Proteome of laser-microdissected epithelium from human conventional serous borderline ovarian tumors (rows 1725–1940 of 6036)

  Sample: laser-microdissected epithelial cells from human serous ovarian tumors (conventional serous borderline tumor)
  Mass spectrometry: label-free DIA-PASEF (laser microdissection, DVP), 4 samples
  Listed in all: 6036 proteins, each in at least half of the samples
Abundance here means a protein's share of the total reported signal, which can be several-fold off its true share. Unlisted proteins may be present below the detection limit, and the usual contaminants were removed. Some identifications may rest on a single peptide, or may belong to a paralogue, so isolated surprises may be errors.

gene	protein name	abundance (ppm)
PICALM	Phosphatidylinositol-binding clathrin assembly protein	68
AP3D1	AP-3 complex subunit delta-1	68
CRK	Adapter molecule crk	68
PGK2	Phosphoglycerate kinase 2	68
PTCD3	Small ribosomal subunit protein mS39	68
F11R	Junctional adhesion molecule A	67
INTS3	Integrator complex subunit 3	67
FAF2	FAS-associated factor 2	67
AP2A2	AP-2 complex subunit alpha-2	67
FLAD1	FAD synthase	67
TMEM30B	Cell cycle control protein 50B	67
SRPRA	Signal recognition particle receptor subunit alpha	67
PIP4K2C	Phosphatidylinositol 5-phosphate 4-kinase type-2 gamma	67
CPSF1	Cleavage and polyadenylation specificity factor subunit 1	67
ZC3HAV1	Zinc finger CCCH-type antiviral protein 1	67
APOL2	Apolipoprotein L2	67
GAA	Lysosomal alpha-glucosidase	67
MAP1S	Microtubule-associated protein 1S	67
ALDH18A1	Delta-1-pyrroline-5-carboxylate synthase	67
HEXB	Beta-hexosaminidase subunit beta	67
COPS6	COP9 signalosome complex subunit 6	67
SMARCA5	SWI/SNF-related matrix-associated actin-dependent regulator of chromatin subfamily A member 5	67
IGLL5	Immunoglobulin lambda-like polypeptide 5	67
TOLLIP	Toll-interacting protein	67
CARM1	Histone-arginine methyltransferase CARM1	67
MRPL17	Large ribosomal subunit protein bL17m	67
RELA	Transcription factor p65	67
TAP2	Antigen peptide transporter 2	67
LSM2	U6 snRNA-associated Sm-like protein LSm2	67
SLC34A2	Sodium-dependent phosphate transport protein 2B	67
MTCL2	Microtubule cross-linking factor 2	67
IGBP1	Immunoglobulin-binding protein 1	67
ACAA1	3-ketoacyl-CoA thiolase, peroxisomal	66
MCM7	DNA replication licensing factor MCM7	66
NCSTN	Nicastrin	66
ARMC10	Armadillo repeat-containing protein 10	66
TMEM126A	Transmembrane protein 126A	66
MFAP1	Microfibrillar-associated protein 1	66
RABGGTA	Geranylgeranyl transferase type-2 subunit alpha	66
MAP2K3	Dual specificity mitogen-activated protein kinase kinase 3	66
CD55	Complement decay-accelerating factor	66
MYH11	Myosin-11	66
VAMP8	Vesicle-associated membrane protein 8	66
TWF2	Twinfilin-2	66
PRP4K	Serine/threonine-protein kinase PRP4 homolog	66
ADD1	Alpha-adducin	66
MRPS6	Small ribosomal subunit protein bS6m	66
MRPS5	Small ribosomal subunit protein uS5m	66
MACF1	Microtubule-actin cross-linking factor 1, isoforms 1/2/3/4/5	66
MESD	LRP chaperone MESD	66
ARHGAP18	Rho GTPase-activating protein 18	66
RGPD4	RanBP2-like and GRIP domain-containing protein 4	66
PUS1	Pseudouridylate synthase 1 homolog	65
PRPSAP2	Phosphoribosyl pyrophosphate synthase-associated protein 2	65
UQCR10	Cytochrome b-c1 complex subunit 9	65
ARFGAP3	ADP-ribosylation factor GTPase-activating protein 3	65
EEA1	Early endosome antigen 1	65
TMEM63A	Mechanosensitive cation channel TMEM63A	65
CCNK	Cyclin-K	65
BAIAP2	BAR/IMD domain-containing adapter protein 2	65
NDUFB3	NADH dehydrogenase [ubiquinone] 1 beta subcomplex subunit 3	65
ENDOG	Endonuclease G, mitochondrial	65
APOO	MICOS complex subunit MIC26	65
SIGMAR1	Sigma non-opioid intracellular receptor 1	65
WASH3P/WASH2P	Putative WAS protein family homolog 3	65
NKTR	NK-tumor recognition protein	65
GLRX3	Glutaredoxin-3	65
CARS1	Cysteine--tRNA ligase, cytoplasmic	65
TUT4	Terminal uridylyltransferase 4	65
NIPSNAP3A	Protein NipSnap homolog 3A	65
MGST3	Glutathione S-transferase 3, mitochondrial	65
ATP6V1H	V-type proton ATPase subunit H	65
ACOT1	Acyl-coenzyme A thioesterase 1	65
SYMPK	Symplekin	65
DDX59	Probable ATP-dependent RNA helicase DDX59	65
LAMA5	Laminin subunit alpha-5	65
EXOSC4	Exosome complex component RRP41	65
QKI	KH domain-containing RNA-binding protein QKI	65
ORMDL3/ORMDL1	ORM1-like protein 3	64
RAB18	Ras-related protein Rab-18	64
LRPAP1	Alpha-2-macroglobulin receptor-associated protein	64
C19orf53	Leydig cell tumor 10 kDa protein homolog	64
APIP	Methylthioribulose-1-phosphate dehydratase	64
BMP8B	Bone morphogenetic protein 8B	64
SCP2	Sterol carrier protein 2	64
MCM5	DNA replication licensing factor MCM5	64
SEC23A	Protein transport protein Sec23A	64
CIR1	Isoform of Q86X95, Corepressor-interacting with RBPJ 1	64
CCDC124	Coiled-coil domain-containing protein 124	64
GMFB	Glia maturation factor beta	64
ACSF3	Malonate--CoA ligase ACSF3, mitochondrial	64
LAS1L	Ribosomal biogenesis protein LAS1L	64
CKMT1A	Creatine kinase U-type, mitochondrial	64
AIMP2	Aminoacyl tRNA synthase complex-interacting multifunctional protein 2	64
TMCO1	Calcium load-activated calcium channel	64
NDUFS4	NADH dehydrogenase [ubiquinone] iron-sulfur protein 4, mitochondrial	64
SPRYD4	SPRY domain-containing protein 4	64
EIF3J	Eukaryotic translation initiation factor 3 subunit J	64
LSR	Lipolysis-stimulated lipoprotein receptor	64
AGK	Acylglycerol kinase, mitochondrial	64
POLR1C	DNA-directed RNA polymerases I and III subunit RPAC1	64
ATP2B4	Plasma membrane calcium-transporting ATPase 4	64
PEPD	Xaa-Pro dipeptidase	64
MECP2	Methyl-CpG-binding protein 2	64
CCDC47	PAT complex subunit CCDC47	64
NAP1L1	Nucleosome assembly protein 1-like 1	64
CUL1	Cullin-1	64
SLC25A20	Mitochondrial carnitine/acylcarnitine carrier protein	63
IST1	IST1 homolog	63
PDHX	Pyruvate dehydrogenase protein X component, mitochondrial	63
ERAP1	Endoplasmic reticulum aminopeptidase 1	63
RBMXL1	RNA binding motif protein, X-linked-like-1	63
CENPVL1/CENPVL2	Centromere protein V-like protein 1	63
PMPCA	Mitochondrial-processing peptidase subunit alpha	63
AUH	Methylglutaconyl-CoA hydratase, mitochondrial	63
USP9X	Ubiquitin carboxyl-terminal hydrolase 9X	63
UBE2E2	Ubiquitin-conjugating enzyme E2 E2	63
LAMTOR1	Ragulator complex protein LAMTOR1	63
SPCS2	Signal peptidase complex subunit 2	63
UNC5A	Netrin receptor UNC5A	63
CHMP1A	Charged multivesicular body protein 1a	63
CEPT1	Choline/ethanolaminephosphotransferase 1	63
PDCD11	Protein RRP5 homolog	63
TMEM245	Transmembrane protein 245	63
MRPL43	Large ribosomal subunit protein mL43	63
NUP153	Nuclear pore complex protein Nup153	63
MRPL37	Large ribosomal subunit protein mL37	63
FAM162A	Protein FAM162A	63
UBLCP1	Ubiquitin-like domain-containing CTD phosphatase 1	63
DFFA	DNA fragmentation factor subunit alpha	63
TIA1	Cytotoxic granule associated RNA binding protein TIA1	63
MRPL24	Large ribosomal subunit protein uL24m	63
CFAP298	Cilia- and flagella-associated protein 298	63
DPYSL4	Dihydropyrimidinase-related protein 4	63
RNASET2	Ribonuclease T2	63
ARL8B	ADP-ribosylation factor-like protein 8B	62
SMARCE1	SWI/SNF-related matrix-associated actin-dependent regulator of chromatin subfamily E member 1	62
LIG3	DNA ligase 3	62
THYN1	Thymocyte nuclear protein 1	62
CARHSP1	Calcium-regulated heat-stable protein 1	62
MYO5B	Unconventional myosin-Vb	62
ARL1	ADP-ribosylation factor-like protein 1	62
ESRP1	Epithelial splicing regulatory protein 1	62
NPEPL1	Probable aminopeptidase NPEPL1	62
RFT1	Man(5)GlcNAc(2)-PP-dolichol translocation protein RFT1	62
KHDRBS3	KH domain-containing, RNA-binding, signal transduction-associated protein 3	62
KDM5A	Isoform of P29375, Lysine-specific demethylase 5A	62
COTL1	Coactosin-like protein	62
PSMB10	Proteasome subunit beta type-10	62
LAMTOR4	Ragulator complex protein LAMTOR4	62
MRPL58	Large ribosomal subunit protein mL62	62
EIF5	Eukaryotic translation initiation factor 5	62
CHMP4B	Charged multivesicular body protein 4b	62
NAA15	N-alpha-acetyltransferase 15, NatA auxiliary subunit	62
SLC35A4	SLC35A4 upstream open reading frame protein	62
NME3	Nucleoside diphosphate kinase 3	62
RPS29	Small ribosomal subunit protein uS14	62
TRIM47	E3 ubiquitin-protein ligase TRIM47	62
TBL3	Transducin beta-like protein 3	62
CPPED1	Serine/threonine-protein phosphatase CPPED1	61
RAB33B	Ras-related protein Rab-33B	61
AMPD2	AMP deaminase 2	61
PWP2	Periodic tryptophan protein 2 homolog	61
INTS10	Integrator complex subunit 10	61
KIF17	Kinesin-like protein KIF17	61
PCNA	Proliferating cell nuclear antigen	61
EDC4	Enhancer of mRNA-decapping protein 4	61
LAMB2	Laminin subunit beta-2	61
PMPCB	Mitochondrial-processing peptidase subunit beta	61
RRAS	Ras-related protein R-Ras	61
SPCS1	Signal peptidase complex subunit 1	61
GTF2F2	General transcription factor IIF subunit 2	61
ERCC6L2	DNA excision repair protein ERCC-6-like 2	61
MCAT	Malonyl-CoA-acyl carrier protein transacylase, mitochondrial	61
UBA3	NEDD8-activating enzyme E1 catalytic subunit	61
MPRIP	Myosin phosphatase Rho-interacting protein	60
CLDN3	Claudin-3	60
NCEH1	Neutral cholesterol ester hydrolase 1	60
NUP50	Nuclear pore complex protein Nup50	60
GTF3C2	General transcription factor 3C polypeptide 2	60
PAIP1	Polyadenylate-binding protein-interacting protein 1	60
PTER	N-acetyltaurine hydrolase	60
SAMD12	Isoform of Q8N8I0, Sterile alpha motif domain-containing protein 12	60
SMPD4	Sphingomyelin phosphodiesterase 4	60
LSM7	U6 snRNA-associated Sm-like protein LSm7	60
YARS1	Tyrosine--tRNA ligase, cytoplasmic	60
TBL1XR1	F-box-like/WD repeat-containing protein TBL1XR1	60
NDUFS8	NADH dehydrogenase [ubiquinone] iron-sulfur protein 8, mitochondrial	60
REXO2	Oligoribonuclease, mitochondrial	60
PLCH1	1-phosphatidylinositol 4,5-bisphosphate phosphodiesterase eta-1	60
SEPHS2	Selenide, water dikinase 2	60
NFKB2	Nuclear factor NF-kappa-B p100 subunit	60
RAB3D	Ras-related protein Rab-3D	60
ZNF22	Zinc finger protein 22	60
ARF6	ADP-ribosylation factor 6	60
GFAP	Isoform of P14136, Glial fibrillary acidic protein	60
MANF	Mesencephalic astrocyte-derived neurotrophic factor	60
CAB39	Calcium-binding protein 39	60
HSPBP1	Hsp70-binding protein 1	60
LDHAL6B	L-lactate dehydrogenase A-like 6B	60
IRF2BPL	Probable E3 ubiquitin-protein ligase IRF2BPL	59
DBR1	Lariat debranching enzyme	59
PURB	Transcriptional regulator protein Pur-beta	59
LGALS9B/LGALS9C	Galectin-9B	59
COPS5	COP9 signalosome complex subunit 5	59
SERPINB5	Serpin B5	59
COPS7A	COP9 signalosome complex subunit 7a	59
NRM	Nurim	59
CEP164	Centrosomal protein of 164 kDa	59
MBNL1	Muscleblind-like protein 1	59
SUPT5H	Transcription elongation factor SPT5	59
ARPC5L	Actin-related protein 2/3 complex subunit 5-like protein	59
RPS17	Small ribosomal subunit protein eS17	59
SLC25A12	Electrogenic aspartate/glutamate antiporter SLC25A12, mitochondrial	59
STAU1	Double-stranded RNA-binding protein Staufen homolog 1	59
EI24	Etoposide-induced protein 2.4 homolog	59